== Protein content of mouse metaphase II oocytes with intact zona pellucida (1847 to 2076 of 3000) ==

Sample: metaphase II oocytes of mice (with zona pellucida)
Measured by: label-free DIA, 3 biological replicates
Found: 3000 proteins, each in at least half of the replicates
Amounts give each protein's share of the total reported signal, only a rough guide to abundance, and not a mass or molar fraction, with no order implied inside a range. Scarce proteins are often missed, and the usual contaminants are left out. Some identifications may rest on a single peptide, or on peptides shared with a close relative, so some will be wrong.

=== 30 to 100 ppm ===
2310061I04Rik – RIKEN cDNA 2310061I04 gene
Aaas – Aladin
Aamp – Angio-associated migratory cell protein
Abcb7 – Iron-sulfur clusters transporter ABCB7, mitochondrial
Abcc1 – Multidrug resistance-associated protein 1
Abcd3 – ATP-binding cassette sub-family D member 3
Accsl – Probable inactive 1-aminocyclopropane-1-carboxylate synthase-like protein 2
Acyp1 – Acylphosphatase-1
Adprs – ADP-ribosylhydrolase ARH3
Agps – Alkyldihydroxyacetonephosphate synthase, peroxisomal
Ahsa2 – Activator of 90 kDa heat shock protein ATPase homolog 2
Akt3 – RAC-gamma serine/threonine-protein kinase
Arhgap17 – Rho GTPase-activating protein 17
Arhgap28 – Rho GTPase-activating protein 28
Arpc1a – Actin-related protein 2/3 complex subunit 1A
Atg2a – Autophagy-related protein 2 homolog A
Atp13a1 – Endoplasmic reticulum transmembrane helix translocase
Atp2b1 – Plasma membrane calcium-transporting ATPase 1
Brpf1 – Peregrin
Btbd10 – BTB/POZ domain-containing protein 10
Cbr4 – 3-oxoacyl-[acyl-carrier-protein] reductase
Cbx1 – Chromobox protein homolog 1
Ccdc12 – Coiled-coil domain-containing protein 12
Ccdc69 – Coiled-coil domain-containing protein 69
Ccndbp1 – Cyclin-D1-binding protein 1
Cdc34 – Ubiquitin-conjugating enzyme E2 R1
Cdc37l1 – Hsp90 co-chaperone Cdc37-like 1
Cdca5 – Sororin
Chmp5 – Charged multivesicular body protein 5
Clpp – ATP-dependent Clp protease proteolytic subunit, mitochondrial
Cnot9 – CCR4-NOT transcription complex subunit 9
Col6a6 – Collagen alpha-6(VI) chain
Coro7 – Coronin-7
Cox17 – Cytochrome c oxidase copper chaperone
Cox7a2l – Cytochrome c oxidase subunit 7A2-like, mitochondrial
Cpne3 – Copine-3
Csnk2a2 – Casein kinase II subunit alpha'
Csrp1 – Cysteine and glycine-rich protein 1
Ctnnd1 – Catenin delta-1
Ctps2 – CTP synthase 2
Dclre1a – DNA cross-link repair 1A protein
Dcps – m7GpppX diphosphatase
Dera – Deoxyribose-phosphate aldolase
Dhx15 – ATP-dependent RNA helicase DHX15
Dnajb6 – DnaJ homolog subfamily B member 6
Dnajc8 – DnaJ homolog subfamily C member 8
Dnmt3a – DNA (cytosine-5)-methyltransferase 3A
Dnpep – Aspartyl aminopeptidase
Dusp12 – Dual specificity protein phosphatase 12
Dut – Deoxyuridine 5'-triphosphate nucleotidohydrolase
Dynlrb1 – Dynein light chain roadblock-type 1
Eftud2 – 116 kDa U5 small nuclear ribonucleoprotein component
Eif2b2 – Translation initiation factor eIF2B subunit beta
Eif3f – Eukaryotic translation initiation factor 3 subunit F
Eif5b – Eukaryotic translation initiation factor 5B
Eml3 – Echinoderm microtubule-associated protein-like 3
Epg5 – Ectopic P granules protein 5 homolog
Erh – Enhancer of rudimentary homolog
Ermp1 – Endoplasmic reticulum metallopeptidase 1
Ethe1 – Persulfide dioxygenase ETHE1, mitochondrial
Faah – Fatty-acid amide hydrolase 1
Faf2 – FAS-associated factor 2
Fam177a1 – Protein FAM177A1
Fbxo28 – F-box only protein 28
Fbxw14 – F-box and WD-40 domain protein 14
Flna – Filamin-A
Fth1 – Ferritin heavy chain
Gak – Cyclin-G-associated kinase
Gale – UDP-glucose 4-epimerase
Galnt12 – Polypeptide N-acetylgalactosaminyltransferase 12
Gmfb – Glia maturation factor beta
Golgb1 – Golgin B1
Gspt2 – Eukaryotic peptide chain release factor GTP-binding subunit ERF3B
Gstk1 – Glutathione S-transferase kappa 1
Gxylt1 – Glucoside xylosyltransferase 1
H1-4 – Histone H1.4
Hacd2 – Very-long-chain (3R)-3-hydroxyacyl-CoA dehydratase 2
Hax1 – HCLS1-associated protein X-1
Higd1a – HIG1 domain family member 1A, mitochondrial
Hmces – Abasic site processing protein HMCES
Hmg20a – High mobility group protein 20A
Hmga2 – High mobility group protein HMGI-C
Hnrnpu – Heterogeneous nuclear ribonucleoprotein U
Ift22 – Intraflagellar transport protein 22 homolog
Iqgap2 – Ras GTPase-activating-like protein IQGAP2
Kctd3 – BTB/POZ domain-containing protein KCTD3
Kctd5 – BTB/POZ domain-containing protein KCTD5
Kif5c – Kinesin heavy chain isoform 5C
Lrpprc – Leucine-rich PPR motif-containing protein, mitochondrial
Lztfl1 – Leucine zipper transcription factor-like protein 1
Magoh/Magohb – Protein mago nashi homolog
Mars1 – Methionine--tRNA ligase, cytoplasmic
Mesd – LRP chaperone MESD
Mfsd1 – Lysosomal dipeptide transporter MFSD1
Mgst3 – Glutathione S-transferase 3, mitochondrial
Mib1 – E3 ubiquitin-protein ligase MIB1
Mindy3 – Ubiquitin carboxyl-terminal hydrolase MINDY-3
Mlf2 – Myeloid leukemia factor 2
Mmab – Corrinoid adenosyltransferase MMAB
Mon2 – Protein MON2 homolog
Mta3 – Metastasis-associated protein MTA3
Mtfr1l – Mitochondrial fission regulator 1-like
Mtpap – Poly(A) RNA polymerase, mitochondrial
Mtus1 – Microtubule-associated tumor suppressor 1 homolog
Naa15 – N-alpha-acetyltransferase 15, NatA auxiliary subunit
Nbas – Neuroblastoma amplified sequence
Ndufa10 – NADH dehydrogenase [ubiquinone] 1 alpha subcomplex subunit 10, mitochondrial
Ndufa5 – NADH dehydrogenase [ubiquinone] 1 alpha subcomplex subunit 5
Ndufa6 – NADH dehydrogenase [ubiquinone] 1 alpha subcomplex subunit 6
Ndufaf5 – Arginine-hydroxylase NDUFAF5, mitochondrial
Ndufb3 – NADH dehydrogenase [ubiquinone] 1 beta subcomplex subunit 3
Ninj1 – Ninjurin-1
Nudt19 – Acyl-coenzyme A diphosphatase NUDT19
Nudt9 – ADP-ribose pyrophosphatase, mitochondrial
Nup205 – Nucleoporin 205
Nup54 – Nuclear pore complex protein Nup54
Nusap1 – Nucleolar and spindle-associated protein 1
Oard1 – ADP-ribose glycohydrolase OARD1
Oog2 – Oogenesin-2
Oog3 – Oogenesin-3
Otud6b – Deubiquitinase OTUD6B
Ovgp1 – Oviduct-specific glycoprotein
Oxr1 – Oxidation resistance protein 1
Pacs1 – Phosphofurin acidic cluster sorting protein 1
Pan2 – PAN2-PAN3 deadenylation complex catalytic subunit Pan2
Pard3 – Partitioning defective 3 homolog
Parp12 – Protein mono-ADP-ribosyltransferase PARP12
Parp4 – Protein mono-ADP-ribosyltransferase PARP4
Patl2 – Protein PAT1 homolog 2
Pbdc1 – Protein PBDC1
Pcyox1 – Prenylcysteine oxidase 1
Pdap1 – 28 kDa heat- and acid-stable phosphoprotein
Pde3a – cGMP-inhibited 3',5'-cyclic phosphodiesterase 3A
Pdlim1 – PDZ and LIM domain protein 1
Pelo – Protein pelota homolog
Pex13 – Peroxisomal membrane protein PEX13
Pex6 – Peroxisomal ATPase PEX6
Pfas – Phosphoribosylformylglycinamidine synthase
Phf1 – PHD finger protein 1
Phf5a – PHD finger-like domain-containing protein 5A
Pin4 – Peptidyl-prolyl cis-trans isomerase NIMA-interacting 4
Plk1 – Serine/threonine-protein kinase PLK1
Pmpca – Mitochondrial-processing peptidase subunit alpha
Pofut2 – GDP-fucose protein O-fucosyltransferase 2
Ppip5k2 – Inositol hexakisphosphate and diphosphoinositol-pentakisphosphate kinase 2
Ppp1cb – Serine/threonine-protein phosphatase PP1-beta catalytic subunit
Ppp1r12a – Protein phosphatase 1 regulatory subunit 12A
Ppp6c – Serine/threonine-protein phosphatase 6 catalytic subunit
Prkar1a – cAMP-dependent protein kinase type I-alpha regulatory subunit
Prmt5 – Protein arginine N-methyltransferase 5
Prpf6 – Pre-mRNA-processing factor 6
Psmd14 – 26S proteasome non-ATPase regulatory subunit 14
Psmg1 – Proteasome assembly chaperone 1
Pter – N-acetyltaurine hydrolase
Ptpn1 – Tyrosine-protein phosphatase non-receptor type 1
Pttg1 – Securin
Rab12 – Ras-related protein Rab-12
Rab4b – Ras-related protein Rab-4B
Rabgap1 – Rab GTPase-activating protein 1
Rangap1 – Ran GTPase-activating protein 1
Rars2 – Probable arginine--tRNA ligase, mitochondrial
Rasa1 – Ras GTPase-activating protein 1
Rbm26 – RNA-binding protein 26
Rdh12 – Retinol dehydrogenase 12
Rock2 – Rho-associated protein kinase 2
Rpa3 – Replication protein A 14 kDa subunit
Rpl36 – Large ribosomal subunit protein eL36
Rspo2 – R-spondin-2
Rtn4 – Reticulon-4
Rubcn – Run domain Beclin-1-interacting and cysteine-rich domain-containing protein
Sarnp – SAP domain-containing ribonucleoprotein
Sars2 – Serine--tRNA ligase, mitochondrial
Scamp2 – Secretory carrier-associated membrane protein 2
Sco1 – Protein SCO1 homolog, mitochondrial
Sec61a1 – Protein transport protein Sec61 subunit alpha isoform 1
Sephs1 – Selenide, water dikinase 1
Serpina1a/Serpina1c – Alpha-1-antitrypsin 1-1
Slc25a10 – Mitochondrial dicarboxylate carrier
Slc25a17 – Peroxisomal membrane protein PMP34
Slc27a1 – Long-chain fatty acid transport protein 1
Slc30a3 – Probable proton-coupled zinc antiporter SLC30A3
Slc30a9 – Proton-coupled zinc antiporter SLC30A9, mitochondrial
Snap23 – Synaptosomal-associated protein 23
Snrnp200 – U5 small nuclear ribonucleoprotein 200 kDa helicase
Snrnp70 – U1 small nuclear ribonucleoprotein 70 kDa
Snx18 – Sorting nexin-18
Spag1 – Sperm-associated antigen 1
Spryd7 – SPRY domain-containing protein 7
Srsf10 – Serine/arginine-rich splicing factor 10
Srsf6 – Serine/arginine-rich splicing factor 6
Ssh3 – Protein phosphatase Slingshot homolog 3
Stau1 – Double-stranded RNA-binding protein Staufen homolog 1
Syt5 – Synaptotagmin-5
Szrd1 – SUZ RNA-binding domain-containing
Tdp2 – Tyrosyl-DNA phosphodiesterase 2
Tdrd1 – Tudor domain-containing protein 1
Tdrd3 – Tudor domain-containing protein 3
Thnsl1 – Threonine synthase-like 1
Thrap3 – Thyroid hormone receptor-associated protein 3
Timm9 – Mitochondrial import inner membrane translocase subunit Tim9
Tm9sf3 – Transmembrane 9 superfamily member 3
Tma7 – Translation machinery-associated protein 7
Tmem126a – Transmembrane protein 126A
Tmem143 – Transmembrane protein 143
Tmem209 – Transmembrane protein 209
Tmem230 – Transmembrane protein 230
Tmem30a – Cell cycle control protein 50A
Tomm40 – Mitochondrial import receptor subunit TOM40 homolog
Tpr – Nucleoprotein TPR
Trip13 – Pachytene checkpoint protein 2 homolog
Trps1 – Zinc finger transcription factor Trps1
Tspyl4 – Testis-specific Y-encoded-like protein 4
Tulp3 – Tubby-related protein 3
Uchl5 – Ubiquitin carboxyl-terminal hydrolase isozyme L5
Ufsp2 – Ufm1-specific protease 2
Ugdh – UDP-glucose 6-dehydrogenase
Uqcr10 – Cytochrome b-c1 complex subunit 9
Usp30 – Ubiquitin carboxyl-terminal hydrolase 30
Vamp4 – Vesicle-associated membrane protein 4
Vcpkmt – Protein N-lysine methyltransferase METTL21D
Vps33b – Vacuolar protein sorting-associated protein 33B
Wdhd1 – WD repeat and HMG-box DNA-binding protein 1
Xrn2 – 5'-3' exoribonuclease 2
Yars1 – Tyrosine--tRNA ligase, cytoplasmic
Yars2 – Tyrosine--tRNA ligase, mitochondrial
Yipf6 – Protein YIPF6
Ythdf2 – YTH domain-containing family protein 2
Zc3h6 – Zinc finger CCCH domain-containing protein 6
Zfand6 – AN1-type zinc finger protein 6
Znfx1 – NFX1-type zinc finger-containing protein 1